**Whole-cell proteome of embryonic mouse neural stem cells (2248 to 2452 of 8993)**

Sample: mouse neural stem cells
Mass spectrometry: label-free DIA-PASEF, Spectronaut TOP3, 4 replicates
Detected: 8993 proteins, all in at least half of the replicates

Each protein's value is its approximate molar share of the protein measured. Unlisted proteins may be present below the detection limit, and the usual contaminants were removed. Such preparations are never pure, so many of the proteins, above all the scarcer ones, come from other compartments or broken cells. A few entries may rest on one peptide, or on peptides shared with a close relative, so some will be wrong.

| Gene | Description | Amount (ppm) |
| --- | --- | --- |
| Cuedc2 | CUE domain-containing protein 2 | 80 |
| Ndufs5 | NADH dehydrogenase [ubiquinone] iron-sulfur protein 5 | 80 |
| Tmem11 | Transmembrane protein 11, mitochondrial | 80 |
| Acta1 | Actin, alpha skeletal muscle | 80 |
| Lrrfip2 | Leucine-rich repeat flightless-interacting protein 2 | 80 |
| Noxa1 | NADPH oxidase activator 1 | 80 |
| Mrpl41 | Large ribosomal subunit protein mL41 | 80 |
| Mrpl45 | Large ribosomal subunit protein mL45 | 80 |
| Nol11 | Nucleolar protein 11 | 80 |
| Chordc1 | Cysteine and histidine-rich domain-containing protein 1 | 80 |
| Arfgap1 | ADP-ribosylation factor GTPase-activating protein 1 | 80 |
| Wdr76 | WD repeat-containing protein 76 | 80 |
| Znf22 | Zinc finger protein 22 | 80 |
| Golga2 | Golgin subfamily A member 2 | 80 |
| Stx7 | Syntaxin-7 | 80 |
| Hmgn5 | High mobility group nucleosome-binding domain-containing protein 5 | 80 |
| Hbs1l | HBS1-like protein | 80 |
| Hdac6 | Protein deacetylase HDAC6 | 80 |
| Stau1 | Double-stranded RNA-binding protein Staufen homolog 1 | 80 |
| Birc6 | Dual E2 ubiquitin-conjugating enzyme/E3 ubiquitin-protein ligase BIRC6 | 80 |
| Suz12 | Polycomb protein Suz12 | 80 |
| Pacsin2 | Protein kinase C and casein kinase substrate in neurons protein 2 | 80 |
| Map1a | Microtubule-associated protein 1A | 79 |
| Ndufa6 | NADH dehydrogenase [ubiquinone] 1 alpha subcomplex subunit 6 | 79 |
| Adgrg1 | Adhesion G-protein coupled receptor G1 | 79 |
| Vps4b | Vacuolar protein sorting-associated protein 4B | 79 |
| Tdp2 | Tyrosyl-DNA phosphodiesterase 2 | 79 |
| Tmco1 | Calcium load-activated calcium channel | 79 |
| Snap23 | Synaptosomal-associated protein 23 | 79 |
| Bag2 | BAG family molecular chaperone regulator 2 | 79 |
| Irs1 | Insulin receptor substrate 1 | 79 |
| Pef1 | Peflin | 79 |
| Utp3 | Something about silencing protein 10 | 79 |
| Ak4 | Adenylate kinase 4, mitochondrial | 79 |
| Nxt1 | NTF2-related export protein 1 | 79 |
| Mvb12a | Multivesicular body subunit 12A | 79 |
| Prkaca | cAMP-dependent protein kinase catalytic subunit alpha | 79 |
| Tspan6 | Tetraspanin-6 | 79 |
| Med4 | Mediator of RNA polymerase II transcription subunit 4 | 79 |
| Mettl16 | RNA N(6)-adenosine-methyltransferase METTL16 | 79 |
| Ncapg2 | Condensin-2 complex subunit G2 | 79 |
| Mrpl19 | Large ribosomal subunit protein bL19m | 79 |
| Tpx2 | Targeting protein for Xklp2 | 79 |
| Ago2 | Protein argonaute-2 | 79 |
| Rnpep | Aminopeptidase B | 79 |
| Asah1 | Acid ceramidase | 79 |
| Alcam | CD166 antigen | 79 |
| Epdr1 | Mammalian ependymin-related protein 1 | 79 |
| Gipc1 | PDZ domain-containing protein GIPC1 | 79 |
| Eif4e2 | Eukaryotic translation initiation factor 4E type 2 | 78 |
| Vangl2 | Vang-like protein 2 | 78 |
| Rad50 | DNA repair protein RAD50 | 78 |
| Ndc80 | Kinetochore protein NDC80 homolog | 78 |
| Nosip | Nitric oxide synthase-interacting protein | 78 |
| Edc3 | Enhancer of mRNA-decapping protein 3 | 78 |
| Ptcd3 | Small ribosomal subunit protein mS39 | 78 |
| Cttnbp2nl | CTTNBP2 N-terminal-like protein | 78 |
| Cluh | Clustered mitochondria protein homolog | 78 |
| Stk24 | Serine/threonine-protein kinase 24 | 78 |
| Hgh1 | Protein HGH1 homolog | 78 |
| Eif3j1 | Eukaryotic translation initiation factor 3 subunit J-A | 78 |
| Ergic3 | Endoplasmic reticulum-Golgi intermediate compartment protein 3 | 78 |
| Dlgap5 | Disks large-associated protein 5 | 78 |
| Thoc2 | THO complex subunit 2 | 78 |
| Obsl1 | Obscurin-like protein 1 | 78 |
| Ints10 | Integrator complex subunit 10 | 78 |
| Ppil4 | Peptidyl-prolyl cis-trans isomerase-like 4 | 78 |
| Pin1 | Peptidyl-prolyl cis-trans isomerase NIMA-interacting 1 | 78 |
| Ppip5k2 | Inositol hexakisphosphate and diphosphoinositol-pentakisphosphate kinase 2 | 78 |
| Mical1 | [F-actin]-monooxygenase MICAL1 | 78 |
| Ado | 2-aminoethanethiol dioxygenase | 77 |
| Cul7 | Cullin-7 | 77 |
| Scamp2 | Secretory carrier-associated membrane protein 2 | 77 |
| Brd2 | Bromodomain-containing protein 2 | 77 |
| Abcf3 | ATP-binding cassette sub-family F member 3 | 77 |
| Ctc1 | CST complex subunit CTC1 | 77 |
| Ilk | Scaffold protein ILK | 77 |
| Palld | Palladin | 77 |
| Bacc1 | BPTF-associated chromatin complex component 1 | 77 |
| Gclc | Glutamate--cysteine ligase catalytic subunit | 77 |
| Mtcl2 | Microtubule cross-linking factor 2 | 77 |
| Ubqln4 | Ubiquilin-4 | 77 |
| Nrm | Nurim | 77 |
| Lss | Lanosterol synthase | 77 |
| Timm17b | Mitochondrial import inner membrane translocase subunit Tim17-B | 77 |
| Chmp7 | Charged multivesicular body protein 7 | 77 |
| Rhog | Rho-related GTP-binding protein RhoG | 77 |
| Msantd2 | Myb/SANT-like DNA-binding domain-containing protein 2 | 77 |
| Cracd | Capping protein-inhibiting regulator of actin dynamics | 77 |
| Dnajb11 | DnaJ homolog subfamily B member 11 | 77 |
| Sap30 | Histone deacetylase complex subunit SAP30 | 76 |
| Arhgap5 | Rho GTPase-activating protein 5 | 76 |
| Zbtb17 | Zinc finger and BTB domain-containing protein 17 | 76 |
| Poldip2 | Polymerase delta-interacting protein 2 | 76 |
| Rock1 | Rho-associated protein kinase 1 | 76 |
| Usp24 | Ubiquitin carboxyl-terminal hydrolase 24 | 76 |
| Q6PIU9 | Uncharacterized protein FLJ45252 homolog | 76 |
| Pole4 | DNA polymerase epsilon subunit 4 | 76 |
| Cmas | N-acylneuraminate cytidylyltransferase | 76 |
| Nudcd3 | NudC domain-containing protein 3 | 76 |
| Coil | Coilin | 76 |
| Hnrnph2 | Heterogeneous nuclear ribonucleoprotein H2 | 76 |
| Csrp2 | Cysteine and glycine-rich protein 2 | 76 |
| Eri3 | ERI1 exoribonuclease 3 | 76 |
| Bub1b | Mitotic checkpoint serine/threonine-protein kinase BUB1 beta | 76 |
| Npc2 | NPC intracellular cholesterol transporter 2 | 76 |
| Mpped2 | Metallophosphoesterase MPPED2 | 76 |
| Prkar2a | cAMP-dependent protein kinase type II-alpha regulatory subunit | 76 |
| Fbln1 | Fibulin-1 | 76 |
| Tmed4 | Transmembrane emp24 domain-containing protein 4 | 76 |
| Decr1 | 2,4-dienoyl-CoA reductase [(3E)-enoyl-CoA-producing], mitochondrial | 76 |
| Bod1 | Biorientation of chromosomes in cell division protein 1 | 76 |
| Grk2 | Beta-adrenergic receptor kinase 1 | 76 |
| Ddx27 | Probable ATP-dependent RNA helicase DDX27 | 76 |
| Psrc1 | Proline/serine-rich coiled-coil protein 1 | 76 |
| Ap3m1 | AP-3 complex subunit mu-1 | 76 |
| Tcf20 | Transcription factor 20 | 76 |
| Cemip2 | Cell surface hyaluronidase | 76 |
| Kin | DNA/RNA-binding protein KIN17 | 76 |
| Sec62 | Translocation protein SEC62 | 76 |
| Lypla1 | Acyl-protein thioesterase 1 | 75 |
| Hadh | Hydroxyacyl-coenzyme A dehydrogenase, mitochondrial | 75 |
| Erg28 | Ergosterol biosynthetic protein 28 homolog | 75 |
| Ostc | Oligosaccharyltransferase complex subunit OSTC | 75 |
| Pgm2l1 | Glucose 1,6-bisphosphate synthase | 75 |
| Spc24 | Kinetochore protein Spc24 | 75 |
| Hmbs | Porphobilinogen deaminase | 75 |
| Erp44 | Endoplasmic reticulum resident protein 44 | 75 |
| Mrps5 | Small ribosomal subunit protein uS5m | 75 |
| Mrps22 | Small ribosomal subunit protein mS22 | 75 |
| Ddx56 | Probable ATP-dependent RNA helicase DDX56 | 75 |
| Tnks1bp1 | 182 kDa tankyrase-1-binding protein | 75 |
| Pdxp | Chronophin | 75 |
| Rps21 | Small ribosomal subunit protein eS21 | 75 |
| Rpe | Ribulose-phosphate 3-epimerase | 75 |
| Prkar2b | cAMP-dependent protein kinase type II-beta regulatory subunit | 75 |
| Creb1 | Cyclic AMP-responsive element-binding protein 1 | 75 |
| Haus5 | HAUS augmin-like complex subunit 5 | 75 |
| Srp19 | Signal recognition particle 19 kDa protein | 75 |
| Rpap1 | RNA polymerase II-associated protein 1 | 75 |
| Mcph1 | Microcephalin | 74 |
| Ptgfrn | Prostaglandin F2 receptor negative regulator | 74 |
| Septin5 | Septin-5 | 74 |
| Rmi2 | RecQ-mediated genome instability protein 2 | 74 |
| Asph | Aspartyl/asparaginyl beta-hydroxylase | 74 |
| Mark3 | MAP/microtubule affinity-regulating kinase 3 | 74 |
| Akt3 | RAC-gamma serine/threonine-protein kinase | 74 |
| Gng10 | Guanine nucleotide-binding protein G(I)/G(S)/G(O) subunit gamma-10 | 74 |
| Tkfc | Triokinase/FMN cyclase | 74 |
| Ddx49 | Probable ATP-dependent RNA helicase DDX49 | 74 |
| Rlbp1 | Retinaldehyde-binding protein 1 | 74 |
| Ndufa7 | NADH dehydrogenase [ubiquinone] 1 alpha subcomplex subunit 7 | 74 |
| Pip4k2b | Phosphatidylinositol 5-phosphate 4-kinase type-2 beta | 74 |
| Irf3 | Interferon regulatory factor 3 | 74 |
| Ppic | Peptidyl-prolyl cis-trans isomerase C | 74 |
| Rdh11 | Retinol dehydrogenase 11 | 74 |
| Mrpl18 | Large ribosomal subunit protein uL18m | 74 |
| Vps4a | Vacuolar protein sorting-associated protein 4A | 74 |
| Zfp41 | Zinc finger protein 41 | 74 |
| Smn1 | Survival motor neuron protein | 73 |
| Tmod2 | Tropomodulin-2 | 73 |
| Bicd2 | Protein bicaudal D homolog 2 | 73 |
| Myh14 | Myosin-14 | 73 |
| Nmt2 | Glycylpeptide N-tetradecanoyltransferase 2 | 73 |
| Slc25a17 | Peroxisomal membrane protein PMP34 | 73 |
| Mex3b | RNA-binding protein MEX3B | 73 |
| Leo1 | RNA polymerase-associated protein LEO1 | 73 |
| Rbbp5 | Retinoblastoma-binding protein 5 | 73 |
| Egln1 | Egl nine homolog 1 | 73 |
| Med30 | Mediator of RNA polymerase II transcription subunit 30 | 73 |
| Pgpep1 | Pyroglutamyl-peptidase 1 | 73 |
| Upf2 | Regulator of nonsense transcripts 2 | 73 |
| Ppie | Peptidyl-prolyl cis-trans isomerase E | 73 |
| Vps45 | Vacuolar protein sorting-associated protein 45 | 73 |
| Mtr | Methionine synthase | 73 |
| Nras | GTPase NRas | 73 |
| Arl6 | ADP-ribosylation factor-like protein 6 | 73 |
| Hmga2 | High mobility group protein HMGI-C | 73 |
| Ppm1a | Protein phosphatase 1A | 73 |
| Arl8b | ADP-ribosylation factor-like protein 8B | 73 |
| Trim24 | Transcription intermediary factor 1-alpha | 73 |
| Timm23 | Mitochondrial import inner membrane translocase subunit Tim23 | 73 |
| Ociad1 | OCIA domain-containing protein 1 | 73 |
| Srp9 | Signal recognition particle 9 kDa protein | 72 |
| Gtf3c2 | General transcription factor 3C polypeptide 2 | 72 |
| Cdk13 | Cyclin-dependent kinase 13 | 72 |
| Med17 | Mediator of RNA polymerase II transcription subunit 17 | 72 |
| Vps28 | Vacuolar protein sorting-associated protein 28 homolog | 72 |
| Dido1 | Death-inducer obliterator 1 | 72 |
| Mrpl28 | Large ribosomal subunit protein bL28m | 72 |
| Ints2 | Integrator complex subunit 2 | 72 |
| Rexo4 | RNA exonuclease 4 | 72 |
| Yme1l1 | ATP-dependent zinc metalloprotease YME1L1 | 72 |
| Stag1 | Cohesin subunit SA-1 | 72 |
| Racgap1 | Rac GTPase-activating protein 1 | 72 |
| Ddx24 | ATP-dependent RNA helicase DDX24 | 72 |
| Atpaf2 | ATP synthase mitochondrial F1 complex assembly factor 2 | 72 |
| Dpm3 | Dolichol-phosphate mannosyltransferase subunit 3 | 72 |
| Exoc7 | Exocyst complex component 7 | 72 |
| Zcchc3 | Zinc finger CCHC domain-containing protein 3 | 72 |
| Zc3h11a | Zinc finger CCCH domain-containing protein 11A | 72 |
| Sra1 | Steroid receptor RNA activator 1 | 72 |
| Taok2 | Serine/threonine-protein kinase TAO2 | 72 |
| Med24 | Mediator of RNA polymerase II transcription subunit 24 | 72 |
| Rab1b | Ras-related protein Rab-1B | 72 |